# Human herpesvirus 1 gL Envelope glycoprotein L [P10185]

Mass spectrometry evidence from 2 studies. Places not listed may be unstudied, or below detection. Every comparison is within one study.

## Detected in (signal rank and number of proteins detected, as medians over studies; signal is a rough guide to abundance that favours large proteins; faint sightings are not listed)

• monocyte-derived mature dendritic cells (Homo sapiens with Human alphaherpesvirus 1)	rank 1400 of 3900 (1 study)
• mature monocyte-derived dendritic cells (Homo sapiens with human herpesvirus 1)	rank 1700 of 3800 (1 study)
• monocyte-derived mature dendritic cells (Homo sapiens with Human alphaherpesvirus 2)	rank 2000 of 3900 (1 study)
• mature monocyte-derived dendritic cells (Homo sapiens with human herpesvirus 2)	rank 2200 of 3800 (1 study)
• iPSC-derived neurons (Homo sapiens with Human alphaherpesvirus 1)	rank 4800 of 8400 (1 study)

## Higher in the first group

• HSV-1 (MOI 0.1, 5 days) vs mock infection [human iPSC-derived (KOLF2.1J) neurons differentiated for 21 days]: 16× (n=3)
• HSV-1 (MOI 1, 5 days) vs mock infection [human iPSC-derived (KOLF2.1J) neurons differentiated for 21 days]: 12× (n=3)
• HSV-1 (MOI 5, 5 days) vs mock infection [human iPSC-derived (KOLF2.1J) neurons differentiated for 21 days]: 16× (n=3)